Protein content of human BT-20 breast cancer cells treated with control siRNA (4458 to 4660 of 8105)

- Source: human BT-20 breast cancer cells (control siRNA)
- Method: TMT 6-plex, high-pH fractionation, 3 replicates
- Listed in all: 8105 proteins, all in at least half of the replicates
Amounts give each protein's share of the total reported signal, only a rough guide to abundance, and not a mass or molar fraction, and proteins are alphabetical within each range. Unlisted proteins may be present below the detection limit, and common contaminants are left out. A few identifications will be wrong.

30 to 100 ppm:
AASS (Alpha-aminoadipic semialdehyde synthase, mitochondrial); ABCA2 (ATP-binding cassette sub-family A member 2); ACOT13 (Acyl-coenzyme A thioesterase 13); ACYP2 (Acylphosphatase-2); ADGRG1 (Adhesion G-protein coupled receptor G1); AFG1L (AFG1-like ATPase); ANXA8 (Annexin A8); AP4B1 (AP-4 complex subunit beta-1); AP4M1 (AP-4 complex subunit mu-1); AP5Z1 (AP-5 complex subunit zeta-1); ARHGAP11A (Rho GTPase-activating protein 11A); ARHGAP27 (Rho GTPase-activating protein 27); ARMC10 (Armadillo repeat-containing protein 10); ARMH3 (Armadillo-like helical domain-containing protein 3); ARRB2 (Beta-arrestin-2); ASCC1 (Activating signal cointegrator 1 complex subunit 1); ATP6V1D (V-type proton ATPase subunit D); ATP6V1F (V-type proton ATPase subunit F); ATP7A (Copper-transporting ATPase 1); ATXN1 (Ataxin-1); AURKB (Aurora kinase B); B2M (Beta-2-microglobulin form pI 5.3); BCCIP (BRCA2 and CDKN1A-interacting protein); BIRC5 (Baculoviral IAP repeat-containing protein 5); BLM (RecQ-like DNA helicase BLM); BRAP (BRCA1-associated protein); BRI3BP (BRI3-binding protein); C1orf198 (Uncharacterized protein C1orf198); CAP2 (Adenylyl cyclase-associated protein 2).
CCDC85C (Coiled-coil domain-containing protein 85C); CD2BP2 (CD2 antigen cytoplasmic tail-binding protein 2); CDC42EP1 (Cdc42 effector protein 1); CDK2AP1 (Cyclin-dependent kinase 2-associated protein 1); CEP78 (Centrosomal protein of 78 kDa); CFAP20 (Cilia- and flagella-associated protein 20); CFI (Complement factor I light chain); CHMP1B (Charged multivesicular body protein 1b); CHMP2A (Charged multivesicular body protein 2a); CIR1 (Corepressor interacting with RBPJ 1); COA1 (Cytochrome c oxidase assembly factor 1 homolog); COL18A1 (Collagen alpha-1(XVIII) chain); CRIP2 (Cysteine-rich protein 2); CRYL1 (Lambda-crystallin homolog); CSGALNACT2 (Chondroitin sulfate N-acetylgalactosaminyltransferase 2); CSNK1E (Casein kinase I isoform epsilon); CTBS (Di-N-acetylchitobiase); CWF19L2 (CWF19-like protein 2); CZIB (CXXC motif containing zinc binding protein); DCBLD1 (Discoidin, CUB and LCCL domain-containing protein 1); DGCR8 (Microprocessor complex subunit DGCR8); DGUOK (Deoxyguanosine kinase, mitochondrial); DHX35 (Probable ATP-dependent RNA helicase DHX35); DIPK1A (Divergent protein kinase domain 1A); DMAC2 (Distal membrane-arm assembly complex protein 2); DMXL1 (DmX-like protein 1); DNAJB14 (DnaJ homolog subfamily B member 14); DOT1L (Histone-lysine N-methyltransferase, H3 lysine-79 specific); DUS3L (tRNA-dihydrouridine(47) synthase [NAD(P)(+)]-like).
EIF1 (Eukaryotic translation initiation factor 1); EIF2B2 (Translation initiation factor eIF2B subunit beta); EIF5A2 (Eukaryotic translation initiation factor 5A-2); ELP3 (Elongator complex protein 3); ELP4 (Elongator complex protein 4); ERI3 (ERI1 exoribonuclease 3); FAM76B (Protein FAM76B); FGFR1OP2 (FGFR1 oncogene partner 2); FHIP1A (FHF complex subunit HOOK-interacting protein 1A); FKBP14 (Peptidyl-prolyl cis-trans isomerase FKBP14); FKBPL (FK506-binding protein-like); FNTA (Protein farnesyltransferase/geranylgeranyltransferase type-1 subunit alpha); GEMIN2 (Gem-associated protein 2); GHDC (GH3 domain-containing protein); GPR108 (Protein GPR108); GPX8 (Probable glutathione peroxidase 8); GRAMD2B (GRAM domain-containing protein 2B); H3C15 (Histone H3.2); HACE1 (E3 ubiquitin-protein ligase HACE1); HAUS6 (HAUS augmin-like complex subunit 6); HGH1 (Protein HGH1 homolog); HS1BP3 (HCLS1-binding protein 3); IFT81 (Intraflagellar transport protein 81 homolog); IKZF2 (Zinc finger protein Helios); IL13RA1 (Interleukin-13 receptor subunit alpha-1); INPP5K (Inositol polyphosphate 5-phosphatase K); ITPA (Inosine triphosphate pyrophosphatase); JAGN1 (Protein jagunal homolog 1); KAT2A (Histone acetyltransferase KAT2A).
KCTD10 (BTB/POZ domain-containing adapter for CUL3-mediated RhoA degradation protein 3); KDF1 (Keratinocyte differentiation factor 1); KLK6 (Kallikrein-6); LYPD3 (Ly6/PLAUR domain-containing protein 3); LYRM7 (Complex III assembly factor LYRM7); MAK16 (Protein MAK16 homolog); MAP3K2 (Mitogen-activated protein kinase kinase kinase 2); MAP3K4 (Mitogen-activated protein kinase kinase kinase 4); MAPKAPK3 (MAP kinase-activated protein kinase 3); MAPRE3 (Microtubule-associated protein RP/EB family member 3); MARVELD3 (MARVEL domain-containing protein 3); MBD1 (Methyl-CpG-binding domain protein 1); MCUB (Calcium uniporter regulatory subunit MCUb, mitochondrial); MET (Hepatocyte growth factor receptor); METTL5 (Methyltransferase-like protein 5); MMS19 (MMS19 nucleotide excision repair protein homolog); MOB1B (MOB kinase activator 1B); MRPL50 (Large ribosomal subunit protein mL50); MRPL53 (Large ribosomal subunit protein mL53); MSRB2 (Methionine-R-sulfoxide reductase B2, mitochondrial); MTHFSD (Methenyltetrahydrofolate synthase domain-containing protein); MTO1 (5-taurinomethyluridine-[tRNA] synthase subunit MTO1, mitochondrial); MYL6B (Myosin light chain 6B); MYO10 (Unconventional myosin-X); NDUFA12 (NADH dehydrogenase [ubiquinone] 1 alpha subcomplex subunit 12); NDUFA13 (NADH dehydrogenase [ubiquinone] 1 alpha subcomplex subunit 13); NDUFS5 (NADH dehydrogenase [ubiquinone] iron-sulfur protein 5); NEK6 (Serine/threonine-protein kinase Nek6); NR2C2 (Nuclear receptor subfamily 2 group C member 2).
NSRP1 (Nuclear speckle splicing regulatory protein 1); NTPCR (Cancer-related nucleoside-triphosphatase); NUDT1 (Oxidized purine nucleoside triphosphate hydrolase); NUPL2 (Nucleoporin-like protein 2); ODF2 (Outer dense fiber protein 2); ORC3 (Origin recognition complex subunit 3); OSBPL5 (Oxysterol-binding protein-related protein 5); PEX11A (Peroxisomal membrane protein 11A); PHF20L1 (PHD finger protein 20-like protein 1); PMS1 (PMS1 protein homolog 1); PNPLA4 (Patatin-like phospholipase domain-containing protein 4); POLB (DNA polymerase beta); POLR1D (DNA-directed RNA polymerases I and III subunit RPAC2); POMP (Proteasome maturation protein); PPIC (Peptidyl-prolyl cis-trans isomerase C); PPIL2 (RING-type E3 ubiquitin-protein ligase PPIL2); PPP1CA (Serine/threonine-protein phosphatase PP1-alpha catalytic subunit); PPP1R16A (Protein phosphatase 1 regulatory subunit 16A); PSCA (Prostate stem cell antigen); PYM1 (Partner of Y14 and mago); RAB8B (Ras-related protein Rab-8B); RETREG3 (Reticulophagy regulator 3); RNASEL (2-5A-dependent ribonuclease); RNF113A (E3 ubiquitin-protein ligase RNF113A); RNF25 (E3 ubiquitin-protein ligase RNF25); RP9 (Retinitis pigmentosa 9 protein); RPP25 (Ribonuclease P protein subunit p25); RPUSD2 (Pseudouridylate synthase RPUSD2); RSL24D1 (Probable ribosome biogenesis protein RLP24).
S100P (Protein S100-P); SASS6 (Spindle assembly abnormal protein 6 homolog); SCML2 (Sex comb on midleg-like protein 2); SEPHS1 (Selenide, water dikinase 1); SFT2D3 (Vesicle transport protein SFT2C); SH3GLB2 (Endophilin-B2); SHANK2 (SH3 and multiple ankyrin repeat domains protein 2); SIKE1 (Suppressor of IKBKE 1); SIRT2 (NAD-dependent protein deacetylase sirtuin-2); SIX4 (Homeobox protein SIX4); SLC25A40 (Mitochondrial glutathione transporter SLC25A40); SLC4A2 (Anion exchange protein 2); SLPI (Antileukoproteinase); SLX9 (Ribosome biogenesis protein SLX9 homolog); SMAD5 (Mothers against decapentaplegic homolog 5); SMARCD1 (SWI/SNF-related matrix-associated actin-dependent regulator of chromatin subfamily D member 1); SMG7 (Nonsense-mediated mRNA decay factor SMG7); SP140L (Nuclear body protein SP140-like protein); SPIN1 (Spindlin-1); SYNJ2 (Synaptojanin-2); TAPBP (Tapasin); TBC1D17 (TBC1 domain family member 17); TELO2 (Telomere length regulation protein TEL2 homolog); TFCP2 (Alpha-globin transcription factor CP2); TMEM205 (Transmembrane protein 205); TMEM208 (Transmembrane protein 208); TMEM65 (Transmembrane protein 65); TRAF4 (TNF receptor-associated factor 4); TRAFD1 (TRAF-type zinc finger domain-containing protein 1).
TRAPPC12 (Trafficking protein particle complex subunit 12); TRAPPC5 (Trafficking protein particle complex subunit 5); TRIM21 (E3 ubiquitin-protein ligase TRIM21); TRIM47 (E3 ubiquitin-protein ligase TRIM47); TRIM59-IFT80 (Tripartite motif-containing protein 59); TRIR (Telomerase RNA component interacting RNase); TSC2 (Tuberin); TUBB6 (Tubulin beta-6 chain); TUFT1 (Tuftelin); TUT7 (Terminal uridylyltransferase 7); TYW5 (tRNA wybutosine-synthesizing protein 5); UBAC2 (Ubiquitin-associated domain-containing protein 2); UBE2A (Ubiquitin-conjugating enzyme E2 A); UBQLN2 (Ubiquilin-2); ULBP2 (UL16-binding protein 2); VPS72 (Vacuolar protein sorting-associated protein 72 homolog); VSIG10L (V-set and immunoglobulin domain-containing protein 10-like); WBP4 (WW domain-binding protein 4); WDR81 (WD repeat-containing protein 81); YIPF4 (Protein YIPF4); ZBTB33 (Transcriptional regulator Kaiso); ZBTB7A (Zinc finger and BTB domain-containing protein 7A); ZBTB7B (Zinc finger and BTB domain-containing protein 7B); ZC3HC1 (Zinc finger C3HC-type protein 1); ZCCHC17 (Nucleolar protein of 40 kDa); ZFC3H1 (Zinc finger C3H1 domain-containing protein); ZNF280D (Zinc finger protein 280D); ZNF768 (Zinc finger protein 768); ZWILCH (Protein zwilch homolog).